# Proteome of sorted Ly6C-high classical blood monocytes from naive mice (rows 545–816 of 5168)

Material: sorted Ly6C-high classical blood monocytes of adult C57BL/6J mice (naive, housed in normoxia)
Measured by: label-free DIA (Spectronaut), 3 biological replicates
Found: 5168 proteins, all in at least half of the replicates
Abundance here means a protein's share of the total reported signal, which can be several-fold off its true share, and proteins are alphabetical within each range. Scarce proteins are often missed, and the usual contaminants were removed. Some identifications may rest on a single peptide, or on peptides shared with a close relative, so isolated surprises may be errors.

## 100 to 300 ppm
Acaa2 – 3-ketoacyl-CoA thiolase, mitochondrial
Acadm – Medium-chain specific acyl-CoA dehydrogenase, mitochondrial
Acat1 – Acetyl-CoA acetyltransferase, mitochondrial
Acly – ATP-citrate synthase
Actn3 – Alpha-actinin-3
Add1 – Alpha-adducin
Adss2 – Adenylosuccinate synthetase isozyme 2
Alb – Albumin
Anxa3 – Annexin A3
Anxa7 – Annexin A7
Ap2a2 – AP-2 complex subunit alpha-2
Ap2m1 – AP-2 complex subunit mu
Apobr – Apolipoprotein B receptor
Aprt – Adenine phosphoribosyltransferase
Arhgap1 – Rho GTPase-activating protein 1
Arhgap17 – Rho GTPase-activating protein 17
Arhgap45 – Rho GTPase-activating protein 45
Arl6ip5 – PRA1 family protein 3
Atp5mg – ATP synthase F(0) complex subunit g, mitochondrial
Atp5pb – ATP synthase peripheral stalk subunit b, mitochondrial
Atp5pf – ATP synthase peripheral stalk subunit F6, mitochondrial
Atp6v1a – V-type proton ATPase catalytic subunit A
Banf1 – Barrier-to-autointegration factor
Bclaf1 – Bcl-2-associated transcription factor 1
Bub3 – Mitotic checkpoint protein BUB3
Bzw1 – eIF5-mimic protein 2
Cad – Multifunctional protein CAD
Cand1 – Cullin-associated NEDD8-dissociated protein 1
Capns1 – Calpain small subunit 1
Caprin1 – Caprin-1
Cd74 – H-2 class II histocompatibility antigen gamma chain
Chd4 – Chromodomain-helicase-DNA-binding protein 4
Chmp4b – Charged multivesicular body protein 4b
Ckap4 – Cytoskeleton-associated protein 4
Cnn2 – Calponin-2
Copz1 – Coatomer subunit zeta-1
Coro1b – Coronin-1B
Coro1c – Coronin-1C
Cpne3 – Copine-3
Crip1 – Cysteine-rich protein 1
Cse1l – Exportin-2
Csk – Tyrosine-protein kinase CSK
Ctsa – Lysosomal protective protein
Ctsd – Cathepsin D
Ctsh – Pro-cathepsin H
Cyc1 – Cytochrome c1, heme protein, mitochondrial
Cyfip1 – Cytoplasmic FMR1-interacting protein 1
Dbnl – Drebrin-like protein
Dctn2 – Dynactin subunit 2
Ddx46 – Probable ATP-dependent RNA helicase DDX46
Diaph1 – Protein diaphanous homolog 1
Dlat – Dihydrolipoyllysine-residue acetyltransferase component of pyruvate dehydrogenase complex, mitochondrial
Dld – Dihydrolipoyl dehydrogenase, mitochondrial
Dlst – Dihydrolipoyllysine-residue succinyltransferase component of 2-oxoglutarate dehydrogenase complex, mitochondrial
Dnajb11 – DnaJ homolog subfamily B member 11
Dnm2 – Dynamin-2
Dock2 – Dedicator of cytokinesis protein 2
Dock8 – Dedicator of cytokinesis protein 8
Dpysl2 – Dihydropyrimidinase-related protein 2
Dstn – Destrin
Dync1li1 – Cytoplasmic dynein 1 light intermediate chain 1
Dynlrb1 – Dynein light chain roadblock-type 1
Ebp – 3-beta-hydroxysteroid-Delta(8),Delta(7)-isomerase
Eci1 – Enoyl-CoA delta isomerase 1, mitochondrial
Eef1b – Elongation factor 1-beta
Eif2s3y – Eukaryotic translation initiation factor 2 subunit 3, Y-linked
Eif3b – Eukaryotic translation initiation factor 3 subunit B
Eif3d – Eukaryotic translation initiation factor 3 subunit D
Eif3f – Eukaryotic translation initiation factor 3 subunit F
Eif3g – Eukaryotic translation initiation factor 3 subunit G
Eif3i – Eukaryotic translation initiation factor 3 subunit I
Eif4b – Eukaryotic translation initiation factor 4B
Eif4h – Eukaryotic translation initiation factor 4H
Eny2 – Transcription and mRNA export factor ENY2
Eprs1 – Bifunctional glutamate/proline--tRNA ligase
Erap1 – Endoplasmic reticulum aminopeptidase 1
Erlin1 – Erlin-1
Ethe1 – Persulfide dioxygenase ETHE1, mitochondrial
Fabp5 – Fatty acid-binding protein 5
Fbl – rRNA 2'-O-methyltransferase fibrillarin
Fgg – Fibrinogen gamma chain
Fgr – Tyrosine-protein kinase Fgr
Fh – Fumarate hydratase, mitochondrial
Fkbp1a – Peptidyl-prolyl cis-trans isomerase FKBP1A
Fkbp2 – Peptidyl-prolyl cis-trans isomerase FKBP2
Fkbp3 – Peptidyl-prolyl cis-trans isomerase FKBP3
Fkbp5 – Peptidyl-prolyl cis-trans isomerase FKBP5
Fpr1 – fMet-Leu-Phe receptor
Frg1 – Protein FRG1
Fxr1 – RNA-binding protein FXR1
G3bp1 – Ras GTPase-activating protein-binding protein 1
Gclm – Glutamate--cysteine ligase regulatory subunit
Gda – Guanine deaminase
Gmps – GMP synthase [glutamine-hydrolyzing]
Gng12 – Guanine nucleotide-binding protein G(I)/G(S)/G(O) subunit gamma-12
Gpr132 – Probable G-protein coupled receptor 132
Gpsm3 – G-protein-signaling modulator 3
H1-0 – Histone H1.0
H2ax – Histone H2AX
Hcfc1 – Host cell factor 1
Hck – Tyrosine-protein kinase HCK
Hdac1 – Histone deacetylase 1
Hdgf – Hepatoma-derived growth factor
Hk1 – Hexokinase-1
Hk2 – Hexokinase-2
Hmga1 – High mobility group protein HMG-I/HMG-Y
Hnrnpa0 – Heterogeneous nuclear ribonucleoprotein A0
Hpcal1 – Hippocalcin-like protein 1
Hprt1 – Hypoxanthine-guanine phosphoribosyltransferase
Hsd17b11 – Estradiol 17-beta-dehydrogenase 11
Hsd17b4 – Peroxisomal multifunctional enzyme type 2
Hspa4 – Heat shock 70 kDa protein 4
Hyou1 – Hypoxia up-regulated protein 1
Il16 – Pro-interleukin-16
Ilf2 – Interleukin enhancer-binding factor 2
Immt – MICOS complex subunit Mic60
Inpp5d – Phosphatidylinositol 3,4,5-trisphosphate 5-phosphatase 1
Insr – Insulin receptor
Iqgap2 – Ras GTPase-activating-like protein IQGAP2
Ivd – Isovaleryl-CoA dehydrogenase, mitochondrial
Kars1 – Lysine--tRNA ligase
Kpnb1 – Importin subunit beta-1
Lamp2 – Lysosome-associated membrane glycoprotein 2
Lman1 – Protein ERGIC-53
Lman2 – Vesicular integral-membrane protein VIP36
Lsm3 – U6 snRNA-associated Sm-like protein LSm3
Luc7l2 – Putative RNA-binding protein Luc7-like 2
Magoh – Protein mago nashi homolog
Man2b1 – Lysosomal alpha-mannosidase
Mapk1 – Mitogen-activated protein kinase 1
Mat2a – S-adenosylmethionine synthase isoform type-2
Mbnl1 – Muscleblind-like protein 1
Mcm2 – DNA replication licensing factor MCM2
Mcm4 – DNA replication licensing factor MCM4
Mcm5 – DNA replication licensing factor MCM5
Mcm7 – DNA replication licensing factor MCM7
Mlec – Malectin
Mob1a – MOB kinase activator 1A
Mpeg1 – Macrophage-expressed gene 1 protein
Mta2 – Metastasis-associated protein MTA2
Mtdh – Protein LYRIC
Mtf2 – Metal-response element-binding transcription factor 2
Mtrex – Exosome RNA helicase MTR4
Naaa – N-acylethanolamine-hydrolyzing acid amidase
Napa – Alpha-soluble NSF attachment protein
Napsa – Napsin-A
Ncf1 – Neutrophil cytosol factor 1
Ncf4 – Neutrophil cytosol factor 4
Nedd8 – Ubiquitin-like protein NEDD8
Niban1 – Protein Niban 1
Nme2 – Nucleoside diphosphate kinase B
Nnt – NAD(P) transhydrogenase, mitochondrial
Nsf – Vesicle-fusing ATPase
Nup210 – Nuclear pore membrane glycoprotein 210
Ogdh – 2-oxoglutarate dehydrogenase complex component E1
Padi2 – Protein-arginine deiminase type-2
Pak2 – Serine/threonine-protein kinase PAK 2
Pdcd10 – Programmed cell death protein 10
Pdcd4 – Programmed cell death protein 4
Pdcd6ip – Programmed cell death 6-interacting protein
Pdhb – Pyruvate dehydrogenase E1 component subunit beta, mitochondrial
Pdia4 – Protein disulfide-isomerase A4
Pdlim1 – PDZ and LIM domain protein 1
Pds5a – Sister chromatid cohesion protein PDS5 homolog A
Pgls – 6-phosphogluconolactonase
Pip4k2a – Phosphatidylinositol 5-phosphate 4-kinase type-2 alpha
Plbd1 – Phospholipase B-like 1
Plcg2 – 1-phosphatidylinositol 4,5-bisphosphate phosphodiesterase gamma-2
Ppp1cb – Serine/threonine-protein phosphatase PP1-beta catalytic subunit
Ppp2cb – Serine/threonine-protein phosphatase 2A catalytic subunit beta isoform
Prdx3 – Thioredoxin-dependent peroxide reductase, mitochondrial
Prpf8 – Pre-mRNA-processing-splicing factor 8
Prtn3 – Myeloblastin
Psmb10 – Proteasome subunit beta type-10
Psmb8 – Proteasome subunit beta type-8
Psmc1 – 26S proteasome regulatory subunit 4
Psmc3 – 26S proteasome regulatory subunit 6A
Psmc4 – 26S proteasome regulatory subunit 6B
Psmc5 – 26S proteasome regulatory subunit 8
Psmd11 – 26S proteasome non-ATPase regulatory subunit 11
Psmd14 – 26S proteasome non-ATPase regulatory subunit 14
Psme2 – Proteasome activator complex subunit 2
Psme3 – Proteasome activator complex subunit 3
Puf60 – Poly(U)-binding-splicing factor PUF60
Pycard – Apoptosis-associated speck-like protein containing a CARD
Qki – KH domain-containing RNA-binding protein QKI
Rab11b – Ras-related protein Rab-11B
Rab14 – Ras-related protein Rab-14
Rab18 – Ras-related protein Rab-18
Rab2a – Ras-related protein Rab-2A
Rab32 – Ras-related protein Rab-32
Rab5c – Ras-related protein Rab-5C
Rab6a – Ras-related protein Rab-6A
Rac2 – Ras-related C3 botulinum toxin substrate 2
Ralgapb – Ral GTPase-activating protein subunit beta
Rap2a – Ras-related protein Rap-2a
Rbm8a – RNA-binding protein 8A
Rcc1 – Regulator of chromosome condensation
Rhog – Rho-related GTP-binding protein RhoG
Rpl30 – Large ribosomal subunit protein eL30
Rpl31 – Large ribosomal subunit protein eL31
Rpl36a – Large ribosomal subunit protein eL42
Rps15 – Small ribosomal subunit protein uS19
Rps17 – Small ribosomal subunit protein eS17
Rps21 – Small ribosomal subunit protein eS21
Rps27 – Small ribosomal subunit protein eS27
Rps27l – Small ribosomal subunit protein eS27-like
Rps6ka1 – Ribosomal protein S6 kinase alpha-1
Ruvbl1 – RuvB-like 1
Sap18 – Histone deacetylase complex subunit SAP18
Scp2 – Sterol carrier protein 2
Sec61b – Protein transport protein Sec61 subunit beta
Sf1 – Splicing factor 1
Sf3a1 – Splicing factor 3A subunit 1
Sf3a3 – Splicing factor 3A subunit 3
Skap2 – Src kinase-associated phosphoprotein 2
Skp1 – S-phase kinase-associated protein 1
Slc25a11 – Mitochondrial 2-oxoglutarate/malate carrier protein
Slc25a4 – ADP/ATP translocase 1
Smarca5 – SWI/SNF-related matrix-associated actin-dependent regulator of chromatin subfamily A member 5
Smc1a – Structural maintenance of chromosomes protein 1A
Smc4 – Structural maintenance of chromosomes protein 4
Smchd1 – Structural maintenance of chromosomes flexible hinge domain-containing protein 1
Smpdl3a – Cyclic GMP-AMP phosphodiesterase SMPDL3A
Snrnp200 – U5 small nuclear ribonucleoprotein 200 kDa helicase
Snrpe – Small nuclear ribonucleoprotein E
Snu13 – NHP2-like protein 1
Sptan1 – Spectrin alpha chain, non-erythrocytic 1
Sptbn1 – Spectrin beta chain, non-erythrocytic 1
Sqor – Sulfide:quinone oxidoreductase, mitochondrial
Srrm2 – Serine/arginine repetitive matrix protein 2
Srrt – Serrate RNA effector molecule homolog
Srsf10 – Serine/arginine-rich splicing factor 10
Ssb – Lupus La protein homolog
Ssr1 – Translocon-associated protein subunit alpha
Ssr4 – Translocon-associated protein subunit delta
Ssrp1 – FACT complex subunit SSRP1
Stat6 – Signal transducer and transcription activator 6
Sucla2 – Succinate--CoA ligase [ADP-forming] subunit beta, mitochondrial
Sumo1 – Small ubiquitin-related modifier 1
Sun2 – SUN domain-containing protein 2
Syk – Tyrosine-protein kinase SYK
Tapbp – Tapasin
Tcof1 – Treacle protein
Thrap3 – Thyroid hormone receptor-associated protein 3
Tmed10 – Transmembrane emp24 domain-containing protein 10
Tmed5 – Transmembrane emp24 domain-containing protein 5
Tmod3 – Tropomodulin-3
Top1 – DNA topoisomerase 1
Treml1 – Trem-like transcript 1 protein
Tubb1 – Tubulin beta-1 chain
Txnl1 – Thioredoxin-like protein 1
U2af2 – Splicing factor U2AF 65 kDa subunit
Ube2d3 – Ubiquitin-conjugating enzyme E2 D3
Ube2k – Ubiquitin-conjugating enzyme E2 K
Ube2l3 – Ubiquitin-conjugating enzyme E2 L3
Upf1 – Regulator of nonsense transcripts 1
Uqcrc1 – Cytochrome b-c1 complex subunit 1, mitochondrial
Uqcrc2 – Cytochrome b-c1 complex subunit 2, mitochondrial
Vamp3 – Vesicle-associated membrane protein 3
Vav1 – Proto-oncogene vav
Vps35 – Vacuolar protein sorting-associated protein 35
Vrk1 – Serine/threonine-protein kinase VRK1
Vwa5a – von Willebrand factor A domain-containing protein 5A
Was – Actin nucleation-promoting factor WAS
Wasf2 – Actin-binding protein WASF2
Xdh – Xanthine dehydrogenase/oxidase
Ybx3 – Y-box-binding protein 3
Ywhaq – 14-3-3 protein theta
Zfp292 – Zinc finger protein 292
Znf207 – BUB3-interacting and GLEBS motif-containing protein ZNF207
Znf706 – Zinc finger protein 706